Anthranilate synthase component I (trp-2) in Neurospora crassa [F5HB18]

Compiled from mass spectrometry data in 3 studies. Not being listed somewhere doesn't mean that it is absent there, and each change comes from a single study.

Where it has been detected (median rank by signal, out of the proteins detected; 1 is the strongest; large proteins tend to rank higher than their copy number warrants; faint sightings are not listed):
cultured cells  rank 510 of 3200 (2 studies, 400 to 630)
mycelium  rank 560 of 3600 (1 study)
conidia  rank 650 of 3600 (1 study)